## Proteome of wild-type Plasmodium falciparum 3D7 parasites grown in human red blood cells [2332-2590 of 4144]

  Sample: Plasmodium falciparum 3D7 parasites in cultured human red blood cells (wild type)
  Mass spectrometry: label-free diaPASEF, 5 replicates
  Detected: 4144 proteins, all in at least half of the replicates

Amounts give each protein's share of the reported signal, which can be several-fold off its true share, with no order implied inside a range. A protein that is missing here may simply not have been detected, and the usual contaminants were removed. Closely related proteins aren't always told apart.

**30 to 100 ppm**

| gene | accession | description |
| --- | --- | --- |
| CERLI1 | O96188 | Rhoptry surface protein CERLI1 |
| CyRPA | Q8IFM8 | Cysteine-rich protective antigen |
| IscA1 | O96161 | Iron-sulfur assembly protein IscA1 |
| ORC5 | O96237 | Origin recognition complex subunit 5 |
| PDEdelta | Q8IKD3 | cGMP-specific 3',5'-cyclic phosphodiesterase delta |
| PF07_0021 | Q8IC19 | Uncharacterized protein PF07_0021 |
| PF11_0240 | Q8IID4 | Dynein heavy chain-like protein 2 |
| PF13_0277 | Q8IDG7 | Uncharacterized protein PF13_0277 |
| PF14_0045 | Q8IM46 | Uncharacterized protein PF3D7_1404800 |
| PF3D7_0102800 | Q8I2B2 | Seipin domain-containing protein, putative |
| PF3D7_0103100 | Q8I2A9 | Vacuolar protein sorting-associated protein 51 homolog |
| PF3D7_0104100 | Q8I299 | Putative iron transporter |
| PF3D7_0106400 | Q8I278 | Pre-rRNA-processing protein TSR2, putative |
| PF3D7_0109300 | Q8I251 | Elongation of fatty acids protein |
| PF3D7_0110500 | Q8I240 | Bromodomain protein, putative |
| PF3D7_0112200 | Q9U0N4 | Multidrug resistance-associated protein 1 |
| PF3D7_0201500 | O96120 | Exported protein (Hyp9) |
| PF3D7_0201600 | O96121 | PHISTb domain-containing RESA-like protein 1 |
| PF3D7_0205600 | O96151 | Uncharacterized protein |
| PF3D7_0207800 | O96165 | Serine repeat antigen 3 |
| PF3D7_0208500 | Q7KWJ1 | Acyl carrier protein |
| PF3D7_0208700.1 | Q8I662 | RNA polymerase Rpb7-like N-terminal domain-containing protein |
| PF3D7_0215400 | O96233 | Uncharacterized protein |
| PF3D7_0217300 | O96254 | AP complex subunit sigma |
| PF3D7_0218700 | O96267 | Pre-mRNA-processing protein 45, putative |
| PF3D7_0301300 | Q9Y013 | Epoxide hydrolase 1 |
| PF3D7_0302200 | O77309 | Cytoadherence linked asexual protein 3.2 |
| PF3D7_0305800 | O97242 | P-loop containing nucleoside triphosphate hydrolase, putative |
| PF3D7_0306100 | O97243 | Uncharacterized protein |
| PF3D7_0318400 | O77373 | Uncharacterized protein |
| PF3D7_0324800 | O97311 | Rifin |
| PF3D7_0403900 | Q8I1Z0 | SET domain protein, putative |
| PF3D7_0405000 | Q8I1X9 | ATP-dependent RNA helicase DDX51, putative |
| PF3D7_0407600 | Q9U0L0 | Uncharacterized protein |
| PF3D7_0407700 | Q9U0K9 | Uncharacterized protein |
| PF3D7_0408200 | Q9U0K4 | Uncharacterized protein |
| PF3D7_0409400 | Q9U0J2 | Chaperone protein DnaJ |
| PF3D7_0416200 | Q8I1S5 | Uncharacterized protein |
| PF3D7_0417900 | Q8I1Q8 | Uncharacterized protein |
| PF3D7_0418700 | Q8I1Q0 | RNA-binding protein NOB1, putative |
| PF3D7_0420100 | Q8I1N8 | Non-specific serine/threonine protein kinase |
| PF3D7_0423100 | Q8IFN5 | AP complex subunit sigma |
| PF3D7_0423200 | Q8IFN4 | BSD-domain protein, putative |
| PF3D7_0424200 | C0H496 | Reticulocyte binding protein homologue 4 |
| PF3D7_0424900 | Q8IFL7 | PRESAN domain-containing protein |
| PF3D7_0504000 | Q8I461 | Cation transporting P-ATPase |
| PF3D7_0508900 | Q8I414 | Uncharacterized protein |
| PF3D7_0509100 | Q8I413 | Structural maintenance of chromosomes protein 4 |
| PF3D7_0509300 | A0A5K1K9E3 | Uncharacterized protein |
| PF3D7_0509400 | Q8I410 | DNA-directed RNA polymerase |
| PF3D7_0512800 | Q8I3X9 | Uncharacterized protein |
| PF3D7_0512900 | Q8I3X8 | AKAP-like protein |
| PF3D7_0513500 | Q8I3X2 | Mitochondrial import inner membrane translocase subunit TIM16, putative |
| PF3D7_0514600 | Q8I3W2 | Ribose-5-phosphate isomerase |
| PF3D7_0519500 | Q8I3R5 | CCR4 domain-containing protein 1, putative |
| PF3D7_0520500 | Q8I3Q5 | Phosphomethylpyrimidine kinase, putative |
| PF3D7_0522400 | C0H4F8 | Chorein N-terminal domain-containing protein |
| PF3D7_0525200 | Q8I3L3 | Structural maintenance of chromosomes protein 6, putative |
| PF3D7_0526800 | Q8I3J7 | Uncharacterized protein |
| PF3D7_0529800 | Q8I3H0 | Uncharacterized protein |
| PF3D7_0531400 | Q8I3F4 | G-patch domain-containing protein |
| PF3D7_0603200 | C6KSN2 | Mitochondrial chaperone BCS1, putative |
| PF3D7_0604300 | C6KSP1 | Uncharacterized protein |
| PF3D7_0605400 | C6KSQ2 | Calcium-binding protein, putative |
| PF3D7_0608000 | C6KSS8 | Diphthine methyltransferase, putative |
| PF3D7_0609700 | C6KSU4 | Uncharacterized protein |
| PF3D7_0609800 | C6KSU5 | Palmitoyltransferase |
| PF3D7_0613900 | C6KSY1 | Myosin E, putative |
| PF3D7_0614000 | C6KSY2 | Thiamine-phosphate synthase, putative |
| PF3D7_0615900 | A0A5K1K895 | Protein phosphatase, putative |
| PF3D7_0619000.1 | C6KT30 | FPL domain-containing protein |
| PF3D7_0619300 | C6KT33 | Uncharacterized protein |
| PF3D7_0621300 | C6KT51 | mRNA-binding protein PUF3 |
| PF3D7_0623900 | C6KT75 | Ribonuclease |
| PF3D7_0626900 | C6KTA5 | Mitochondrial ribosomal protein L46, putative |
| PF3D7_0630400 | C6KTD9 | Uncharacterized protein |
| PF3D7_0630900 | C6KTE4 | ATP-dependent RNA helicase HAS1 |
| PF3D7_0701600 | A0A5K1K8N5 | Pfmc-2TM Maurer's cleft two transmembrane protein |
| PF3D7_0703100 | Q8IC39 | Cytosolic iron-sulfur assembly component 2, putative |
| PF3D7_0703200 | Q8IC38 | Uncharacterized protein |
| PF3D7_0704800 | Q8IC22 | Protein phosphatase PPM12, putative |
| PF3D7_0706100 | A0A143ZXJ2 | Uncharacterized protein |
| PF3D7_0708200 | Q8IC07 | Uncharacterized protein |
| PF3D7_0708900 | Q8IC00 | Protein SCO1, putative |
| PF3D7_0709200 | Q8IBZ7 | Glutaredoxin-like protein |
| PF3D7_0709600 | C0H4M3 | Ribonucleases P/MRP protein subunit POP1, putative |
| PF3D7_0710700 | Q8IBY3 | Uncharacterized protein |
| PF3D7_0713400 | Q8IBW3 | GPCR-like receptor SR25 |
| PF3D7_0715600 | Q8IBU4 | GTP-binding translation elongation factor tu family protein, putative |
| PF3D7_0716100 | Q8IBT9 | Protein SDA1, putative |
| PF3D7_0717000 | A0A143ZVX7 | Uncharacterized protein |
| PF3D7_0717400 | Q8IBS6 | Queuine tRNA-ribosyltransferase, putative |
| PF3D7_0718100 | Q8IBR9 | Exported serine/threonine protein kinase |
| PF3D7_0719400 | Q8IBQ8 | Uncharacterized protein |
| PF3D7_0726600 | Q8IBJ0 | Uncharacterized protein |
| PF3D7_0801700 | C0H4Y4 | Sentrin-specific protease 2, putative |
| PF3D7_0803000 | Q8IAN0 | Peptidyl-prolyl cis-trans isomerase |
| PF3D7_0805600 | A0A143ZY93 | PAP2-like protein, putative |
| PF3D7_0806200 | C0H4S1 | Dpy-19-like C-mannosyltransferase, putative |
| PF3D7_0807200 | C0H4S6 | Uncharacterized protein |
| PF3D7_0809100 | Q8IAS7 | Erythrocyte membrane protein 1, PfEMP1 |
| PF3D7_0815700 | C0H4U7 | Ubiquitin |
| PF3D7_0820200 | Q8IB37 | CDP-diacylglycerol--glycerol-3-phosphate 3-phosphatidyltransferase |
| PF3D7_0822100 | Q8IB55 | Mediator of RNA polymerase II transcription subunit 7 |
| PF3D7_0828500 | Q8IBB6 | eIF-2B GDP-GTP exchange factor subunit alpha |
| PF3D7_0833400 | A0A146M1Z3 | Rifin |
| PF3D7_0907000 | C0H523 | Uncharacterized protein |
| PF3D7_0909700 | Q8I355 | FHA domain protein, putative |
| PF3D7_0915900 | Q8I2Z3 | Uncharacterized protein |
| PF3D7_0918600 | Q8I2W7 | ATP-dependent DNA helicase Q1 |
| PF3D7_0919900 | Q8I2V4 | Regulator of chromosome condensation-PP1-interacting protein |
| PF3D7_0921800 | C0H549 | Ribosome production factor 1, putative |
| PF3D7_0922900 | Q8I2S7 | 3-oxoacyl-[acyl-carrier-protein] reductase |
| PF3D7_0923700 | C0H554 | Uncharacterized protein |
| PF3D7_0925300 | Q8I2Q5 | Proline--tRNA ligase, putative |
| PF3D7_0925400 | Q8I2Q4 | Serine/threonine-protein phosphatase |
| PF3D7_0927600 | Q8I2N3 | RNA-binding protein, putative |
| PF3D7_0928150 | A0A5K1K9E6 | Uncharacterized protein |
| PF3D7_0929900 | C0H574 | Uncharacterized protein |
| PF3D7_0930200 | C0H576 | Leucine-rich repeat protein |
| PF3D7_0930400.1 | A0A143ZVC5 | Zinc finger protein, putative |
| PF3D7_0930500 | Q8I2K9 | Diacylglycerol kinase (ATP) |
| PF3D7_0935600 | Q8I2G4 | Gametocytogenesis-implicated protein |
| PF3D7_1005600 | C6S3C2 | DnaJ protein, putative |
| PF3D7_1007000 | Q8IJX1 | Transmembrane protein 147 |
| PF3D7_1009600 | A0A143ZY63 | Protein phosphatase |
| PF3D7_1017100 | Q8IJM8 | Rhoptry neck protein 12 |
| PF3D7_1018500 | C6S3D1 | Pre-mRNA-splicing factor RDS3, putative |
| PF3D7_1024500 | Q8IJG0 | Uncharacterized protein |
| PF3D7_1028700 | Q8IJB7 | Merozoite TRAP-like protein |
| PF3D7_1033300 | Q8IJ75 | Uncharacterized protein |
| PF3D7_1037600 | Q8IJ31 | DNA helicase |
| PF3D7_1102800 | Q8IIX3 | Early transcribed membrane protein 11.2 |
| PF3D7_1104600 | Q8IIV6 | Radial spoke head protein, putative |
| PF3D7_1110900 | Q8IIQ3 | ES2 protein, putative |
| PF3D7_1111300 | Q8IIP9 | Protein transport protein BOS1, putative |
| PF3D7_1111900 | Q8IIP4 | Ubiquitinyl hydrolase 1 |
| PF3D7_1116100 | C6S3F2 | Serine esterase, putative |
| PF3D7_1119200 | A0A143ZYQ2 | DUF1764 domain-containing protein |
| PF3D7_1119600 | Q8IIH1 | ATP-dependent zinc metalloprotease FTSH, putative |
| PF3D7_1119900 | Q8IIG8 | Protein transport protein SEC16, putative |
| PF3D7_1120400 | Q8IIG3 | Alpha/beta hydrolase fold domain containing protein, putative |
| PF3D7_1121500 | Q8IIF1 | Uncharacterized protein |
| PF3D7_1127800 | Q8II85 | TFIIS central domain-containing protein, putative |
| PF3D7_1128500 | Q8II78 | Fe-S cluster assembly protein, putative |
| PF3D7_1130800 | Q8II56 | Armadillo repeat protein PF16, putative |
| PF3D7_1131800 | Q8II47 | Oxysterol-binding protein, putative |
| PF3D7_1133100 | Q8II33 | Uncharacterized protein |
| PF3D7_1138000 | Q8IHY4 | Sox C-terminal domain-containing protein |
| PF3D7_1139300 | Q8IHX2 | AP2 domain transcription factor, putative |
| PF3D7_1140500 | Q8IHW0 | Myosin K, putative |
| PF3D7_1141700 | Q8IHU8 | OTU domain-containing protein, putative |
| PF3D7_1143100 | Q8IHT5 | AP2 domain transcription factor AP2-O, putative |
| PF3D7_1147600 | Q8IHP5 | Uncharacterized protein |
| PF3D7_1203400 | Q8I611 | Major facilitator superfamily domain-containing protein, putative |
| PF3D7_1205300 | A0A143ZZL4 | Plasmodium RESA N-terminal domain-containing protein |
| PF3D7_1205800 | Q8I5Y7 | High mobility group protein B3, putative |
| PF3D7_1212900 | Q8I5S4 | Bromodomain protein 2, putative |
| PF3D7_1214800 | Q8I5Q8 | Uncharacterized protein |
| PF3D7_1218000 | Q8I5M8 | Thrombospondin-related apical membrane protein |
| PF3D7_1221600 | Q8I5J7 | Protein TSSC1, putative |
| PF3D7_1225500 | Q8I5G2 | Small subunit rRNA processing factor, putative |
| PF3D7_1226700 | Q8I5F1 | U3 small nucleolar RNA-interacting protein 2, putative |
| PF3D7_1227800 | Q8I5E0 | Elongator complex protein 3, putative |
| PF3D7_1230900 | A0A144A2N6 | Non-specific serine/threonine protein kinase |
| PF3D7_1231400 | Q8I5A6 | Amino acid transporter, putative |
| PF3D7_1233000 | Q8I592 | Elongation factor G, mitochondrial |
| PF3D7_1234000 | Q8I582 | Thioredoxin domain-containing protein |
| PF3D7_1239000 | Q8I533 | HD superfamily phosphohydrolase protein, putative |
| PF3D7_1241100 | Q8I518 | Polyadenylation factor subunit 2, putative |
| PF3D7_1243400 | Q8I4Z6 | Uncharacterized protein |
| PF3D7_1245000 | Q8I4Y1 | 5-formyltetrahydrofolate cyclo-ligase, putative |
| PF3D7_1245500 | A0A144A322 | Uncharacterized protein |
| PF3D7_1248300 | A0A144A4T5 | BAP29/BAP31 transmembrane domain-containing protein |
| PF3D7_1250200 | Q8I4T2 | CSC1-like protein, putative |
| PF3D7_1251500 | A0A144A382 | ATP-dependent RNA helicase DRS1, putative |
| PF3D7_1302200 | Q8IEU1 | Early transcribed membrane protein 13 |
| PF3D7_1302700 | Q8IET8 | ATP-dependent RNA helicase DHR1, putative |
| PF3D7_1303300 | Q8IET2 | Uncharacterized protein |
| PF3D7_1305400 | Q8IER1 | AAR2 protein, putative |
| PF3D7_1306500 | C0H5A3 | MORN repeat protein, putative |
| PF3D7_1307100 | Q8IEP4 | U3 small nucleolar RNA-associated protein 6, putative |
| PF3D7_1308000 | C0H5A5 | Uncharacterized protein |
| PF3D7_1309000 | Q8IEM4 | Uncharacterized protein |
| PF3D7_1312100 | Q8IEK0 | GYF domain-containing protein, putative |
| PF3D7_1312700 | Q8IEJ5 | Uncharacterized protein |
| PF3D7_1313900 | C0H5B4 | Ankyrin-repeat protein, putative |
| PF3D7_1316800 | A0A5K1K9E7 | Protein transport protein SEC20, putative |
| PF3D7_1319100 | A0A5K1K970 | Ubiquitin carboxyl-terminal hydrolase MINDY, putative |
| PF3D7_1319700 | Q8IEB9 | Protein phosphatase PP2A regulatory subunit A, putative |
| PF3D7_1319900 | Q8IEB7 | Uncharacterized protein |
| PF3D7_1321100 | C0H5C8 | Protein kinase domain-containing protein |
| PF3D7_1321400 | Q8IEA0 | Palmitoyltransferase |
| PF3D7_1322400 | A0A5K1K934 | Uncharacterized protein |
| PF3D7_1323000 | Q8I6T4 | (3R)-hydroxymyristoyl-[acyl-carrier-protein] dehydratase |
| PF3D7_1323900 | A0A5K1K8R6 | Protein BCP1, putative |
| PF3D7_1326500 | A0A5K1K847 | Uncharacterized protein |
| PF3D7_1326600 | A0A5K1K8I1 | Uncharacterized protein |
| PF3D7_1326800 | C0H5E1 | Syntaxin, Qa-SNARE family |
| PF3D7_1328000 | A0A5K1K950 | Inner centromere protein ARK-binding domain-containing protein |
| PF3D7_1329000 | Q8IE49 | DNA-directed RNA polymerase subunit |
| PF3D7_1329400 | Q8IE53 | AMP deaminase |
| PF3D7_1330700 | A0A5K1K957 | GPI transamidase subunit PIG-U, putative |
| PF3D7_1335700 | Q8IDX3 | Conserved oligomeric Golgi complex subunit 3, putative |
| PF3D7_1335800 | Q8IDX2 | Uncharacterized protein |
| PF3D7_1339900 | A0A5K1K993 | ABC transporter B family member 5, putative |
| PF3D7_1344300 | C0H5H1 | Zinc finger protein, putative |
| PF3D7_1347900 | A0A5K1K9A2 | Uncharacterized protein |
| PF3D7_1348000 | A0A5K1K8E9 | Uncharacterized protein |
| PF3D7_1348500 | Q8IDL4 | TBC domain protein, putative |
| PF3D7_1349000 | C0H5H8 | Uncharacterized protein |
| PF3D7_1352000 | A0A5K1K8H4 | GTP-binding protein, putative |
| PF3D7_1358200 | C0H5I8 | Uncharacterized protein |
| PF3D7_1359000 | C0H5J0 | Uncharacterized protein |
| PF3D7_1359200 | Q8IDB5 | High mobility group protein B4, putative |
| PF3D7_1359700 | C0H5J3 | Uncharacterized protein |
| PF3D7_1363000 | A0A5K1K998 | Uncharacterized protein |
| PF3D7_1364000 | A0A5K1K9G3 | Swt1-like HEPN domain-containing protein |
| PF3D7_1365400 | Q8ID54 | Ubiquitin-activating enzyme |
| PF3D7_1365800 | A0A5K1K961 | Uncharacterized protein |
| PF3D7_1367500 | Q8ID33 | NADH-cytochrome b5 reductase, putative |
| PF3D7_1368400 | Q8ID26 | Ribosomal protein L1, putative |
| PF3D7_1401300 | Q8IM75 | Epoxide hydrolase 2 |
| PF3D7_1405200 | Q8IM42 | Trafficking protein particle complex subunit |
| PF3D7_1408200 | Q8IM14 | AP2 domain transcription factor AP2-G2, putative |
| PF3D7_1408900 | Q8IM07 | tRNA-dihydrouridine synthase |
| PF3D7_1410900 | Q8ILY6 | Ribosome maturation protein SBDS, putative |
| PF3D7_1414900 | Q8ILU7 | ATP-dependent protease, putative |
| PF3D7_1419900 | Q8ILQ1 | Cleavage and polyadenylation specificity factor subunit 4, putative |
| PF3D7_1421000 | Q8ILP0 | DIX domain-containing protein, putative |
| PF3D7_1421400 | A0A144A2J0 | DNA-directed RNA polymerase III subunit RPC6 |
| PF3D7_1423200 | Q8ILM0 | Peptidyl-prolyl cis-trans isomerase |
| PF3D7_1427400.1 | Q8ILJ0 | Uncharacterized protein |
| PF3D7_1436100 | Q8ILA3 | Potassium channel domain-containing protein |
| PF3D7_1440200 | Q8IL67 | Stromal-processing peptidase, putative |
| PF3D7_1440600 | A0A144A207 | Protein SOC3, putative |
| PF3D7_1441700 | Q8IL53 | Mitochondrial inner membrane protease ATP23, putative |
| PF3D7_1442100 | C6S3I6 | Replication factor A protein 3, putative |
| PF3D7_1443600 | Q8IL35 | Gamma-tubulin complex component, putative |
| PF3D7_1443800 | Q8IL33 | Pre-mRNA-splicing factor CWC24, putative |
| PF3D7_1445000 | Q8IL23 | Prolyl hydroxylase-like protein, putative |
| PF3D7_1445600 | Q8IL17 | RNA-binding protein, putative |
| PF3D7_1450000 | Q8IKX5 | Serine/threonine protein kinase, putative |
| PF3D7_1454000 | Q8IKT8 | RNA-binding protein, putative |
| PF3D7_1455900 | C6S3J5 | Polyprenol reductase |
| PF3D7_1458300 | Q8IKP8 | Uncharacterized protein |
| PF3D7_1458500 | Q8IKP6 | Spindle assembly abnormal protein 4, putative |
| PF3D7_1458800 | Q8IKP3 | DNA-directed RNA polymerase III subunit RPC5, putative |
| PF3D7_1458900 | Q8IKP2 | Golgi apparatus membrane protein TVP23 homolog |
| PF3D7_1463700 | Q8IKK0 | Cyclin 1 |
| PF3D7_1465100 | Q8IKI7 | Conserved oligomeric Golgi complex subunit 6 |
| PF3D7_1465200 | Q8IKI6 | Mediator of RNA polymerase II transcription subunit 4, putative |
| PF3D7_1467800 | Q8IKF9 | IMS import disulfide relay-system CHCH-CHCH-like Cx9C domain-containing protein |
| PF3D7_1469300 | Q8IKE4 | Pre-rRNA-processing protein PNO1, putative |
| PF3D7_1469500 | Q8IKE2 | Uncharacterized protein |
| PFC0810c | O77374 | Uncharacterized protein PFC0810c |
| prx | Q5MYR6 | 1-cys peroxiredoxin |
| TRX3 | Q4VWQ3 | Thioredoxin 3 |
| ZIPCO | Q8IJI1 | Putative metal ion transporter ZIPCO |